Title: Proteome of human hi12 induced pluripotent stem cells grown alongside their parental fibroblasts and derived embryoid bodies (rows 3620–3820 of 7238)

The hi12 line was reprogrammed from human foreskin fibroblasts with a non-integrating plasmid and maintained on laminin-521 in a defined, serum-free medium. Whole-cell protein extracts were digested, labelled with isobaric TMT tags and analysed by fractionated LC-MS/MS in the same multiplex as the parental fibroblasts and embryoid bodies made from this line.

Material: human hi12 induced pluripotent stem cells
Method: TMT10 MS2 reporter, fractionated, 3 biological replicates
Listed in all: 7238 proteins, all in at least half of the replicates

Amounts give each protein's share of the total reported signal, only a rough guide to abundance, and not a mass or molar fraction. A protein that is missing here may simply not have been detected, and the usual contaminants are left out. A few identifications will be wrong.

3620. IDH3B — 65 ppm
3621. POLR1D — 65 ppm
3622. NDUFB5 — 65 ppm
3623. PSMD10 — 65 ppm
3624. ACSS2 — 65 ppm
3625. NEXN — 65 ppm
3626. SLC27A4 — 65 ppm
3627. RAB8B — 65 ppm
3628. TIMELESS — 65 ppm
3629. DHTKD1 — 65 ppm
3630. SYT6 — 65 ppm
3631. UCKL1 — 65 ppm
3632. HACD2 — 65 ppm
3633. SLC38A1 — 65 ppm
3634. RAD54L2 — 65 ppm
3635. ZIC2 — 65 ppm
3636. SAP130 — 65 ppm
3637. COQ8B — 65 ppm
3638. RAB21 — 65 ppm
3639. URB1 — 65 ppm
3640. ADNP2 — 65 ppm
3641. COX5B — 65 ppm
3642. MTFP1 — 65 ppm
3643. MRPS28 — 65 ppm
3644. ZC3H3 — 64 ppm
3645. CAPN5 — 64 ppm
3646. HSPA4L — 64 ppm
3647. AK6 — 64 ppm
3648. AFAP1 — 64 ppm
3649. VPS52 — 64 ppm
3650. YES1 — 64 ppm
3651. RANBP9 — 64 ppm
3652. MTMR1 — 64 ppm
3653. SEPTIN3 — 64 ppm
3654. TOM1 — 64 ppm
3655. NCOA4 — 64 ppm
3656. DDX28 — 64 ppm
3657. PEX14 — 64 ppm
3658. CARMIL2 — 64 ppm
3659. ASCC1 — 64 ppm
3660. RSL24D1 — 64 ppm
3661. CALM3/CALM2/CALM1 — 64 ppm
3662. NOS1AP — 64 ppm
3663. TAF4 — 64 ppm
3664. RBSN — 64 ppm
3665. UBXN4 — 64 ppm
3666. VPS35L — 64 ppm
3667. SLC25A4 — 64 ppm
3668. UQCC2 — 64 ppm
3669. GGH — 64 ppm
3670. WASH2P/WASH3P/WASH6P/… — 64 ppm
3671. ATL1 — 64 ppm
3672. TYMS — 64 ppm
3673. AGO1 — 64 ppm
3674. SCAMP3 — 64 ppm
3675. CTSA — 64 ppm
3676. SNF8 — 64 ppm
3677. MED14 — 64 ppm
3678. ANKMY2 — 64 ppm
3679. ACOT13 — 64 ppm
3680. MAN1B1 — 64 ppm
3681. UBAP1 — 63 ppm
3682. TOMM22 — 63 ppm
3683. STMN2 — 63 ppm
3684. MRPL48 — 63 ppm
3685. RC3H1 — 63 ppm
3686. RIC8B — 63 ppm
3687. NCKIPSD — 63 ppm
3688. TMEM131L — 63 ppm
3689. RABGAP1L — 63 ppm
3690. FILIP1L — 63 ppm
3691. PSMG2 — 63 ppm
3692. POLR2D — 63 ppm
3693. HMGCL — 63 ppm
3694. LRIF1 — 63 ppm
3695. SMG8 — 63 ppm
3696. GABPB1 — 63 ppm
3697. TIMM10 — 63 ppm
3698. RUFY3 — 63 ppm
3699. SEC62 — 63 ppm
3700. AAK1 — 63 ppm
3701. KEAP1 — 63 ppm
3702. CD276 — 63 ppm
3703. MYCBP — 63 ppm
3704. EAF1 — 63 ppm
3705. PTRHD1 — 63 ppm
3706. SPG11 — 63 ppm
3707. RAPGEF6 — 62 ppm
3708. GEMIN6 — 62 ppm
3709. ARHGEF11 — 62 ppm
3710. IKBIP — 62 ppm
3711. PDZD8 — 62 ppm
3712. NDRG3 — 62 ppm
3713. TUBG1/TUBG2 — 62 ppm
3714. MRPS12 — 62 ppm
3715. MED30 — 62 ppm
3716. RBCK1 — 62 ppm
3717. MIEF1 — 62 ppm
3718. VWA8 — 62 ppm
3719. NAXE — 62 ppm
3720. TACC1 — 62 ppm
3721. SURF1 — 62 ppm
3722. GCOM1 — 62 ppm
3723. VTI1A — 62 ppm
3724. CA2 — 62 ppm
3725. RCL1 — 62 ppm
3726. HMGA2 — 62 ppm
3727. BIRC5 — 62 ppm
3728. SLC4A2 — 62 ppm
3729. TAF9 — 62 ppm
3730. ZNFX1 — 62 ppm
3731. MRPL13 — 62 ppm
3732. ARMCX3 — 62 ppm
3733. ESYT2 — 62 ppm
3734. B4GALT7 — 62 ppm
3735. SPTY2D1 — 62 ppm
3736. GABARAPL2 — 62 ppm
3737. MELK — 62 ppm
3738. SMARCAL1 — 62 ppm
3739. MED4 — 62 ppm
3740. NKTR — 62 ppm
3741. PYCARD — 62 ppm
3742. GLB1 — 62 ppm
3743. C6orf132 — 62 ppm
3744. TRMT2A — 62 ppm
3745. RBMX2 — 62 ppm
3746. MARS2 — 62 ppm
3747. CLPTM1L — 61 ppm
3748. IFT140 — 61 ppm
3749. CCNK — 61 ppm
3750. SVIL — 61 ppm
3751. DDX49 — 61 ppm
3752. SUMO2 — 61 ppm
3753. TRERF1 — 61 ppm
3754. ZC4H2 — 61 ppm
3755. ATP6AP1 — 61 ppm
3756. FBRSL1 — 61 ppm
3757. URB2 — 61 ppm
3758. SNX17 — 61 ppm
3759. NSMCE2 — 61 ppm
3760. M6PR — 61 ppm
3761. URGCP — 61 ppm
3762. NRP2 — 61 ppm
3763. PRCP — 61 ppm
3764. QSOX2 — 61 ppm
3765. NIT1 — 61 ppm
3766. CCDC9 — 61 ppm
3767. TMEM126A — 61 ppm
3768. TRAPPC12 — 61 ppm
3769. MRPS25 — 61 ppm
3770. GTF2E1 — 61 ppm
3771. ARHGEF5 — 61 ppm
3772. CDK5RAP3 — 61 ppm
3773. WIPF2 — 61 ppm
3774. TOPBP1 — 61 ppm
3775. CABIN1 — 61 ppm
3776. SRGAP1 — 61 ppm
3777. BIRC2 — 61 ppm
3778. JADE1 — 61 ppm
3779. NAPRT — 61 ppm
3780. SENP3 — 61 ppm
3781. JMY — 61 ppm
3782. L1CAM — 61 ppm
3783. SLC7A3 — 61 ppm
3784. DIS3L2 — 61 ppm
3785. AP3M1 — 61 ppm
3786. SIRT5 — 61 ppm
3787. CIAO1 — 61 ppm
3788. CAPZA2 — 60 ppm
3789. UBR1 — 60 ppm
3790. SUDS3 — 60 ppm
3791. ASF1A — 60 ppm
3792. UBQLN4 — 60 ppm
3793. OSBPL2 — 60 ppm
3794. UBE2H — 60 ppm
3795. NDUFC2 — 60 ppm
3796. SLAIN2 — 60 ppm
3797. TRUB1 — 60 ppm
3798. HEBP2 — 60 ppm
3799. SNX29 — 60 ppm
3800. BABAM2 — 60 ppm
3801. CASP2 — 60 ppm
3802. PLD3 — 60 ppm
3803. GET3 — 60 ppm
3804. TNRC6A — 60 ppm
3805. MKLN1 — 60 ppm
3806. PEA15 — 60 ppm
3807. MRGBP — 60 ppm
3808. USF2 — 60 ppm
3809. NFS1 — 60 ppm
3810. ATP6V1D — 60 ppm
3811. IFIH1 — 60 ppm, detected in 2 of 3
3812. PEX1 — 60 ppm
3813. TAF7 — 60 ppm
3814. ORC2 — 60 ppm
3815. ZNF143 — 60 ppm
3816. PAXIP1 — 60 ppm
3817. RBMS1 — 60 ppm
3818. FAM124A — 59 ppm
3819. PRKCD — 59 ppm
3820. IGSF8 — 59 ppm